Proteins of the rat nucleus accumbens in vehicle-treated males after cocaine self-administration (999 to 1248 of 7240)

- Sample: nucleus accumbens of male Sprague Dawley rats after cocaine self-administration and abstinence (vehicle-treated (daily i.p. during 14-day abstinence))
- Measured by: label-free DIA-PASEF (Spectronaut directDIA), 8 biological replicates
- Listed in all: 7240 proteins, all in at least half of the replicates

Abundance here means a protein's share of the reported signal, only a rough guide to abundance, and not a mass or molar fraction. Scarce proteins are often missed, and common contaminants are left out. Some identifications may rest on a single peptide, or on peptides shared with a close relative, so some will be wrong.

| rank | gene | protein name | share (%) | found in |
| --- | --- | --- | --- | --- |
| 999 | Pcp4 | Calmodulin regulator protein PCP4 | 0.018 | 8/8 |
| 1000 | Hdgfl3 | Hepatoma-derived growth factor-related protein 3 | 0.018 | 8/8 |
| 1001 | Hadha | Trifunctional enzyme subunit alpha, mitochondrial | 0.018 | 8/8 |
| 1002 | Pcbd2 | 4a-hydroxytetrahydrobiopterin dehydratase | 0.018 | 8/8 |
| 1003 | Rpl18a | Large ribosomal subunit protein eL20 | 0.018 | 8/8 |
| 1004 | Gpd2 | Glycerol-3-phosphate dehydrogenase, mitochondrial | 0.018 | 8/8 |
| 1005 | Nrcam | Neuronal cell adhesion molecule | 0.017 | 8/8 |
| 1006 | Sugt1 | Protein SGT1 homolog | 0.017 | 8/8 |
| 1007 | Fyn | Tyrosine-protein kinase Fyn | 0.017 | 8/8 |
| 1008 | Opa1 | Dynamin-like GTPase OPA1, mitochondrial | 0.017 | 8/8 |
| 1009 | Gps1 | G protein pathway suppressor 1 | 0.017 | 8/8 |
| 1010 | Acot9 | Acyl-CoA thioesterase 9 | 0.017 | 8/8 |
| 1011 | Rsu1 | Ras suppressor protein 1 | 0.017 | 8/8 |
| 1012 | Naa15 | N(alpha)-acetyltransferase 15, NatA auxiliary subunit | 0.017 | 8/8 |
| 1013 | Ppt2 | Lysosomal thioesterase PPT2 | 0.017 | 8/8 |
| 1014 | Echs1 | Enoyl-CoA hydratase, mitochondrial | 0.017 | 8/8 |
| 1015 | Purb | Purine rich element binding protein B | 0.017 | 7/8 |
| 1016 | Thnsl2 | Threonine synthase-like 2 | 0.017 | 8/8 |
| 1017 | Apip | Methylthioribulose-1-phosphate dehydratase | 0.017 | 8/8 |
| 1018 | Hnrnpc | Heterogeneous nuclear ribonucleoprotein C | 0.017 | 8/8 |
| 1019 | Dip2a | Disco-interacting protein 2 homolog A | 0.017 | 8/8 |
| 1020 | Washc2 | WASH complex subunit 2 | 0.017 | 8/8 |
| 1021 | Gng12 | Guanine nucleotide-binding protein subunit gamma | 0.017 | 8/8 |
| 1022 | Timm10 | Mitochondrial import inner membrane translocase subunit Tim10 | 0.017 | 8/8 |
| 1023 | Fam234a | Protein FAM234A | 0.017 | 8/8 |
| 1024 | Psma4 | Proteasome subunit alpha type-4 | 0.017 | 8/8 |
| 1025 | Pmm1 | Phosphomannomutase | 0.017 | 8/8 |
| 1026 | Rps19 | Small ribosomal subunit protein eS19 | 0.017 | 8/8 |
| 1027 | Gba1 | Glucosylceramidase | 0.017 | 8/8 |
| 1028 | Rbfox2 | RNA binding protein fox-1 homolog 2 | 0.017 | 8/8 |
| 1029 | Homer1 | Homer protein homolog 1 | 0.017 | 8/8 |
| 1030 | Flot2 | Flotillin | 0.017 | 8/8 |
| 1031 | Pdia6 | Protein disulfide-isomerase A6 | 0.017 | 8/8 |
| 1032 | Mob4 | MOB-like protein phocein | 0.017 | 8/8 |
| 1033 | Rbm12 | Copine 1 | 0.017 | 8/8 |
| 1034 | Rab3b | Ras-related protein Rab-3B | 0.017 | 8/8 |
| 1035 | Lap3 | Cytosol aminopeptidase | 0.017 | 8/8 |
| 1036 | Gnas | Guanine nucleotide-binding protein G(s) subunit alpha | 0.017 | 8/8 |
| 1037 | Abi2 | Abl-interactor 2 | 0.017 | 8/8 |
| 1038 | Upp1 | Uridine phosphorylase | 0.017 | 8/8 |
| 1039 | Etfb | Electron transfer flavoprotein subunit beta | 0.017 | 8/8 |
| 1040 | Plcxd3 | Phosphatidylinositol-specific phospholipase C, X domain containing 3 | 0.017 | 8/8 |
| 1041 | Ube2m | E2 NEDD8-conjugating enzyme | 0.017 | 8/8 |
| 1042 | Scg3 | Secretogranin-3 | 0.017 | 8/8 |
| 1043 | Myl12b | Myosin regulatory light chain 12B | 0.017 | 8/8 |
| 1044 | Rimbp2 | RIMS binding protein 2 | 0.017 | 8/8 |
| 1045 | Prps1 | Ribose-phosphate pyrophosphokinase 1 | 0.017 | 8/8 |
| 1046 | Synpo | Synaptopodin | 0.017 | 8/8 |
| 1047 | Gnb5 | Guanine nucleotide-binding protein subunit beta-5 | 0.017 | 8/8 |
| 1048 | Pycr3 | Pyrroline-5-carboxylate reductase 3 | 0.017 | 8/8 |
| 1049 | Prkar2a | cAMP-dependent protein kinase type II-alpha regulatory subunit | 0.017 | 8/8 |
| 1050 | Ankfy1 | Ankyrin repeat and FYVE domain containing 1 | 0.017 | 8/8 |
| 1051 | Ppib | Peptidyl-prolyl cis-trans isomerase B | 0.017 | 8/8 |
| 1052 | Cnpy3 | Canopy FGF signaling regulator 3 | 0.017 | 8/8 |
| 1053 | Bpnt1 | 3'(2'),5'-bisphosphate nucleotidase 1 | 0.017 | 8/8 |
| 1054 | 6430548M08Rikl | Similar to RIKEN cDNA 6430548M08 | 0.017 | 8/8 |
| 1055 | Myo18a | Myosin XVIIIa | 0.017 | 8/8 |
| 1056 | Pacs1 | Phosphofurin acidic cluster sorting protein 1 | 0.017 | 8/8 |
| 1057 | Arfgap1 | ADP-ribosylation factor GTPase activating protein 1 | 0.017 | 8/8 |
| 1058 | Ampd2 | AMP deaminase 2 | 0.017 | 8/8 |
| 1059 | Atp5mc1/Atp5mc2/Atp5mc3 | ATP synthase F(0) complex subunit C1, mitochondrial | 0.017 | 8/8 |
| 1060 | Ass1 | Argininosuccinate synthase | 0.017 | 8/8 |
| 1061 | Ube2k | E2 ubiquitin-conjugating enzyme | 0.017 | 8/8 |
| 1062 | Rps9 | Small ribosomal subunit protein uS4 | 0.017 | 8/8 |
| 1063 | Usp32 | ubiquitinyl hydrolase 1 | 0.017 | 8/8 |
| 1064 | Macroh2a1 | Core histone macro-H2A.1 | 0.017 | 8/8 |
| 1065 | Gosr2 | Golgi SNAP receptor complex member 2 | 0.017 | 8/8 |
| 1066 | Inpp4a | phosphatidylinositol-3,4-bisphosphate 4-phosphatase | 0.017 | 8/8 |
| 1067 | Mtx2 | Metaxin 2 | 0.017 | 8/8 |
| 1068 | Epb41l3 | Erythrocyte membrane protein band 4.1-like 3 | 0.017 | 8/8 |
| 1069 | Tomm22 | Mitochondrial import receptor subunit TOM22 homolog | 0.017 | 8/8 |
| 1070 | Dlg2 | Discs large MAGUK scaffold protein 2 | 0.017 | 8/8 |
| 1071 | Aifm1 | Apoptosis-inducing factor 1, mitochondrial | 0.017 | 8/8 |
| 1072 | Magi2 | Membrane associated guanylate kinase, WW and PDZ domain containing 2 | 0.017 | 8/8 |
| 1073 | Gapvd1 | GTPase activating protein and VPS9 domains 1 | 0.017 | 8/8 |
| 1074 | Cct3 | T-complex protein 1 subunit gamma | 0.017 | 8/8 |
| 1075 | Coro2b | Coronin | 0.017 | 8/8 |
| 1076 | Ppp1r2 | Protein phosphatase inhibitor 2 | 0.017 | 8/8 |
| 1077 | Camk2g | calcium/calmodulin-dependent protein kinase | 0.017 | 8/8 |
| 1078 | Selenbp1 | Methanethiol oxidase | 0.017 | 8/8 |
| 1079 | Cad | Carbamoyl-phosphate synthetase 2, aspartate transcarbamylase, and dihydroorotase | 0.017 | 8/8 |
| 1080 | Rabac1 | Prenylated Rab acceptor protein 1 | 0.017 | 5/8 |
| 1081 | Dpp10 | Inactive dipeptidyl peptidase 10 | 0.017 | 8/8 |
| 1082 | Slc17a6 | Solute carrier family 17 member 6 | 0.017 | 8/8 |
| 1083 | Hs1bp3 | HCLS1 binding protein 3 | 0.017 | 8/8 |
| 1084 | Psma5 | Proteasome subunit alpha type | 0.017 | 8/8 |
| 1085 | Tubal3 | Tubulin alpha chain | 0.017 | 8/8 |
| 1086 | Rap1gap | Rap1 GTPase-activating protein | 0.017 | 8/8 |
| 1087 | Gstm5 | Glutathione S-transferase Mu 5 | 0.017 | 8/8 |
| 1088 | Lin7b | Protein lin-7 homolog B | 0.017 | 8/8 |
| 1089 | Fasn | Fatty acid synthase | 0.017 | 8/8 |
| 1090 | Slc2a13 | Proton myo-inositol cotransporter | 0.017 | 8/8 |
| 1091 | Ptk2b | Protein-tyrosine kinase 2-beta | 0.017 | 8/8 |
| 1092 | Pacs2 | Phosphofurin acidic cluster sorting protein 2 | 0.017 | 8/8 |
| 1093 | Dmxl2 | Dmx-like 2 | 0.017 | 8/8 |
| 1094 | Alg2 | Alpha-1,3/1,6-mannosyltransferase ALG2 | 0.016 | 8/8 |
| 1095 | Vps13c | Vacuolar protein sorting 13 homolog C | 0.016 | 8/8 |
| 1096 | Necab2 | N-terminal EF-hand calcium-binding protein 2 | 0.016 | 8/8 |
| 1097 | Acsl6 | Long-chain-fatty-acid--CoA ligase 6 | 0.016 | 8/8 |
| 1098 | Rplp0 | Large ribosomal subunit protein uL10 | 0.016 | 8/8 |
| 1099 | C2cd5 | C2 calcium-dependent domain containing 5 | 0.016 | 8/8 |
| 1100 | Cd59 | CD59 glycoprotein | 0.016 | 8/8 |
| 1101 | Bcas2 | Pre-mRNA-splicing factor SPF27 | 0.016 | 8/8 |
| 1102 | Gpr158 | G protein-coupled receptor 158 | 0.016 | 8/8 |
| 1103 | Skic2 | SKI2 subunit of superkiller complex | 0.016 | 8/8 |
| 1104 | Psmb5 | Proteasome subunit beta | 0.016 | 8/8 |
| 1105 | Anxa7 | Annexin | 0.016 | 8/8 |
| 1106 | Pde10a | cAMP and cAMP-inhibited cGMP 3',5'-cyclic phosphodiesterase 10A | 0.016 | 8/8 |
| 1107 | Mpc1 | Mitochondrial pyruvate carrier 1 | 0.016 | 8/8 |
| 1108 | Cyb5b | Cytochrome b5 type B | 0.016 | 8/8 |
| 1109 | Snrpb/Snrpn | Small nuclear ribonucleoprotein-associated protein B | 0.016 | 8/8 |
| 1110 | Actr3b | Actin related protein 3B | 0.016 | 8/8 |
| 1111 | Rpl15 | Large ribosomal subunit protein eL15 | 0.016 | 8/8 |
| 1112 | Dmtn | Dematin actin binding protein | 0.016 | 8/8 |
| 1113 | Txnl1 | Thioredoxin-like protein 1 | 0.016 | 8/8 |
| 1114 | Nucks1 | Nuclear ubiquitous casein and cyclin-dependent kinase substrate 1 | 0.016 | 8/8 |
| 1115 | Lztfl1 | Leucine zipper transcription factor-like protein 1 | 0.016 | 8/8 |
| 1116 | Sik3 | non-specific serine/threonine protein kinase | 0.016 | 8/8 |
| 1117 | Pithd1 | PITH domain containing 1 | 0.016 | 8/8 |
| 1118 | Numbl | Numb-like protein | 0.016 | 8/8 |
| 1119 | Dtd1 | D-aminoacyl-tRNA deacylase | 0.016 | 8/8 |
| 1120 | Nisch | Nischarin | 0.016 | 8/8 |
| 1121 | Slc30a3 | Probable proton-coupled zinc antiporter SLC30A3 | 0.016 | 8/8 |
| 1122 | Etfa | Electron transfer flavoprotein subunit alpha, mitochondrial | 0.016 | 8/8 |
| 1123 | Nptx1 | Neuronal pentraxin-1 | 0.016 | 8/8 |
| 1124 | Mtpn | Myotrophin | 0.016 | 8/8 |
| 1125 | Wasf1 | Actin-binding protein WASF1 | 0.016 | 8/8 |
| 1126 | Prkaca | cAMP-dependent protein kinase catalytic subunit alpha | 0.016 | 8/8 |
| 1127 | Ubqln2 | Ubiquilin 2 | 0.016 | 8/8 |
| 1128 | Cracdl | CRACD like | 0.016 | 8/8 |
| 1129 | Ppid | Peptidyl-prolyl cis-trans isomerase D | 0.016 | 8/8 |
| 1130 | Sars1 | serine--tRNA ligase | 0.016 | 8/8 |
| 1131 | Hspa13 | Heat shock 70 kDa protein 13 | 0.016 | 8/8 |
| 1132 | Chchd6 | MICOS complex subunit Mic25 | 0.016 | 8/8 |
| 1133 | Grin2b | Glutamate receptor | 0.016 | 8/8 |
| 1134 | Tdrkh | Tudor and KH domain containing | 0.016 | 8/8 |
| 1135 | Psmc1 | 26S proteasome regulatory subunit 4 | 0.016 | 8/8 |
| 1136 | Plppr3 | Phospholipid phosphatase-related protein type 3 | 0.016 | 8/8 |
| 1137 | Hint2 | Histidine triad nucleotide binding protein 2 | 0.016 | 8/8 |
| 1138 | Plec | Plectin | 0.016 | 8/8 |
| 1139 | Aldh9a1 | 4-trimethylaminobutyraldehyde dehydrogenase | 0.016 | 8/8 |
| 1140 | Mapk1 | Mitogen-activated protein kinase 1 | 0.016 | 8/8 |
| 1141 | Hscb | HscB mitochondrial iron-sulfur cluster co-chaperone | 0.016 | 8/8 |
| 1142 | Mthfd1 | C-1-tetrahydrofolate synthase, cytoplasmic | 0.016 | 8/8 |
| 1143 | Mecp2 | Methyl-CpG-binding protein 2 | 0.016 | 8/8 |
| 1144 | Rcn1 | Reticulocalbin 1 | 0.016 | 8/8 |
| 1145 | Camk4 | Calcium/calmodulin-dependent protein kinase type IV | 0.016 | 8/8 |
| 1146 | Rab18 | Ras-related protein Rab-18 | 0.016 | 8/8 |
| 1147 | ENSRNOG00000070381 | Uncharacterized protein | 0.016 | 8/8 |
| 1148 | Adh5 | Alcohol dehydrogenase class-3 | 0.016 | 8/8 |
| 1149 | Atp6v1f | V-type proton ATPase subunit F | 0.016 | 8/8 |
| 1150 | Ndufv3 | NADH:ubiquinone oxidoreductase subunit V3 | 0.016 | 8/8 |
| 1151 | Trap1 | Heat shock protein 75 kDa, mitochondrial | 0.016 | 8/8 |
| 1152 | Sptbn4 | Spectrin beta chain | 0.016 | 8/8 |
| 1153 | Hint1 | Adenosine 5'-monophosphoramidase HINT1 | 0.016 | 8/8 |
| 1154 | Gabarapl2 | Gamma-aminobutyric acid receptor-associated protein-like 2 | 0.016 | 8/8 |
| 1155 | Enoph1 | Enolase-phosphatase E1 | 0.016 | 8/8 |
| 1156 | Gad1 | Glutamate decarboxylase 1 | 0.016 | 8/8 |
| 1157 | Olfm1 | Noelin | 0.016 | 8/8 |
| 1158 | Cdk5 | Cyclin-dependent kinase 5 | 0.015 | 8/8 |
| 1159 | Comtd1 | Catechol-O-methyltransferase domain containing 1 | 0.015 | 8/8 |
| 1160 | Ntrk3 | NT-3 growth factor receptor | 0.015 | 8/8 |
| 1161 | Adsl | Adenylosuccinate lyase | 0.015 | 8/8 |
| 1162 | Mt-co1 | Cytochrome c oxidase subunit 1 | 0.015 | 8/8 |
| 1163 | Hagh | Hydroxyacylglutathione hydrolase, mitochondrial | 0.015 | 8/8 |
| 1164 | Rab3gap2 | RAB3 GTPase activating non-catalytic protein subunit 2 | 0.015 | 8/8 |
| 1165 | Nrm | Nurim | 0.015 | 8/8 |
| 1166 | Eef1d | Elongation factor 1-delta | 0.015 | 8/8 |
| 1167 | Vps37c | VPS37C subunit of ESCRT-I | 0.015 | 8/8 |
| 1168 | Rasal1 | RAS protein activator like 1 | 0.015 | 8/8 |
| 1169 | Anapc4 | Anaphase-promoting complex subunit 4 | 0.015 | 8/8 |
| 1170 | Rpl8 | Large ribosomal subunit protein uL2 | 0.015 | 8/8 |
| 1171 | Kctd12 | Potassium channel tetramerization domain containing 12 | 0.015 | 8/8 |
| 1172 | Akap6 | A-kinase anchor protein 6 | 0.015 | 8/8 |
| 1173 | Ppp1r12a | Protein phosphatase 1 regulatory subunit 12A | 0.015 | 8/8 |
| 1174 | Tardbp | TAR DNA-binding protein 43 | 0.015 | 8/8 |
| 1175 | Srrt | Arsenite-resistance protein 2 | 0.015 | 8/8 |
| 1176 | Usp14 | Ubiquitin carboxyl-terminal hydrolase | 0.015 | 8/8 |
| 1177 | Oat | Ornithine aminotransferase, mitochondrial | 0.015 | 8/8 |
| 1178 | Dnajc6 | DnaJ heat shock protein family (Hsp40) member C6 | 0.015 | 8/8 |
| 1179 | Arpp21 | Arpp-21 protein | 0.015 | 8/8 |
| 1180 | Pabpc1 | Polyadenylate-binding protein 1 | 0.015 | 8/8 |
| 1181 | Atg9a | Autophagy-related protein 9A | 0.015 | 8/8 |
| 1182 | Bsg | Basigin | 0.015 | 8/8 |
| 1183 | Ndufb6 | NADH dehydrogenase [ubiquinone] 1 beta subcomplex subunit 6 | 0.015 | 8/8 |
| 1184 | Cask | Calcium/calmodulin dependent serine protein kinase | 0.015 | 8/8 |
| 1185 | Osbpl8 | Oxysterol-binding protein | 0.015 | 8/8 |
| 1186 | Ryr1 | Ryanodine receptor 1 | 0.015 | 8/8 |
| 1187 | Sri | Sorcin | 0.015 | 8/8 |
| 1188 | Ttyh1 | Protein tweety homolog 1 | 0.015 | 8/8 |
| 1189 | Mug1 | Murinoglobulin-1 | 0.015 | 8/8 |
| 1190 | Vcpip1 | Deubiquitinating protein VCPIP1 | 0.015 | 8/8 |
| 1191 | Slc22a17 | Solute carrier family 22, member 17 | 0.015 | 8/8 |
| 1192 | Abcf1 | ATP-binding cassette sub-family F member 1 | 0.015 | 8/8 |
| 1193 | Mtx1 | Metaxin-1 | 0.015 | 8/8 |
| 1194 | Sacm1l | Phosphatidylinositol-3-phosphatase SAC1 | 0.015 | 8/8 |
| 1195 | Rala | Ras-related protein Ral-A | 0.015 | 8/8 |
| 1196 | Slc32a1 | Vesicular inhibitory amino acid transporter | 0.015 | 8/8 |
| 1197 | Atp6v1g1 | V-type proton ATPase subunit G | 0.015 | 8/8 |
| 1198 | Psma6 | Proteasome subunit alpha type-6 | 0.015 | 8/8 |
| 1199 | Hpx | Hemopexin | 0.015 | 8/8 |
| 1200 | Hebp2 | Heme binding protein 2 | 0.015 | 8/8 |
| 1201 | Ghitm | Growth hormone-inducible transmembrane protein | 0.015 | 8/8 |
| 1202 | Siah1 | E3 ubiquitin-protein ligase SIAH1 | 0.015 | 8/8 |
| 1203 | Enah | ENAH, actin regulator | 0.015 | 8/8 |
| 1204 | Anxa3 | Annexin A3 | 0.015 | 8/8 |
| 1205 | Mgll | Monoglyceride lipase | 0.015 | 8/8 |
| 1206 | Ccsap | Centriole, cilia and spindle-associated protein | 0.015 | 8/8 |
| 1207 | Idh2 | Isocitrate dehydrogenase [NADP], mitochondrial | 0.015 | 8/8 |
| 1208 | Hmgb3 | High mobility group box 3 | 0.015 | 8/8 |
| 1209 | Aprt | Adenine phosphoribosyltransferase | 0.015 | 8/8 |
| 1210 | Prnp | Major prion protein | 0.015 | 8/8 |
| 1211 | Arpc5 | Actin-related protein 2/3 complex subunit 5 | 0.015 | 8/8 |
| 1212 | Plcb4 | 1-phosphatidylinositol 4,5-bisphosphate phosphodiesterase | 0.015 | 8/8 |
| 1213 | Fundc1 | FUN14 domain-containing protein 1 | 0.015 | 8/8 |
| 1214 | Arr3 | Arrestin-C | 0.015 | 8/8 |
| 1215 | Ptk2 | Focal adhesion kinase 1 | 0.015 | 8/8 |
| 1216 | Grb2 | Growth factor receptor-bound protein 2 | 0.015 | 8/8 |
| 1217 | Naa35 | N-alpha-acetyltransferase 35, NatC auxiliary subunit | 0.015 | 8/8 |
| 1218 | Ufl1 | E3 UFM1-protein ligase 1 | 0.015 | 8/8 |
| 1219 | Cd9 | CD9 antigen | 0.015 | 8/8 |
| 1220 | Cryl1 | Lambda-crystallin homolog | 0.015 | 8/8 |
| 1221 | Washc5 | WASH complex subunit 5 | 0.015 | 8/8 |
| 1222 | Cacnb1 | Voltage-dependent L-type calcium channel subunit beta-1 | 0.015 | 8/8 |
| 1223 | Epn1 | Epsin-1 | 0.015 | 8/8 |
| 1224 | Acaa2 | Acetyl-CoA acyltransferase 2 | 0.015 | 8/8 |
| 1225 | Prickle2 | Prickle planar cell polarity protein 2 | 0.015 | 8/8 |
| 1226 | Ap1m1 | AP-1 complex subunit mu-1 | 0.015 | 8/8 |
| 1227 | Fabp7 | Fatty acid-binding protein, brain | 0.015 | 8/8 |
| 1228 | Pkp4 | Plakophilin 4 | 0.015 | 8/8 |
| 1229 | Khdrbs2 | KH domain-containing, RNA-binding, signal transduction-associated protein 2 | 0.015 | 8/8 |
| 1230 | Grm4 | Metabotropic glutamate receptor 4 | 0.015 | 6/8 |
| 1231 | Ap3s2 | Adaptor related protein complex 3 subunit sigma 2 | 0.015 | 8/8 |
| 1232 | Fth1 | Ferritin | 0.015 | 8/8 |
| 1233 | Cops4 | COP9 signalosome complex subunit 4 | 0.015 | 8/8 |
| 1234 | Rcan2 | Calcipressin-2 | 0.015 | 8/8 |
| 1235 | Mycbp2 | RCR-type E3 ubiquitin transferase | 0.015 | 8/8 |
| 1236 | Strn | Striatin | 0.015 | 8/8 |
| 1237 | Stx7 | Syntaxin-7 | 0.015 | 8/8 |
| 1238 | Tagln | Transgelin | 0.015 | 8/8 |
| 1239 | ENSRNOG00000064118 | Beta-adaptin appendage C-terminal subdomain domain-containing protein | 0.015 | 8/8 |
| 1240 | Nipsnap2 | Glioblastoma amplified sequence | 0.015 | 8/8 |
| 1241 | Cmpk2 | Cytidine/uridine monophosphate kinase 2 | 0.015 | 8/8 |
| 1242 | Ctnnb1 | Catenin beta-1 | 0.015 | 8/8 |
| 1243 | Mast3 | non-specific serine/threonine protein kinase | 0.015 | 8/8 |
| 1244 | Wdr13 | WD repeat domain 13 | 0.015 | 8/8 |
| 1245 | Shmt2 | Serine hydroxymethyltransferase | 0.015 | 8/8 |
| 1246 | Acsf2 | Medium-chain acyl-CoA ligase ACSF2, mitochondrial | 0.015 | 8/8 |
| 1247 | Psip1 | PC4 and SFRS1-interacting protein | 0.015 | 8/8 |
| 1248 | Chmp1b2 | Charged multivesicular body protein 1B2 | 0.015 | 8/8 |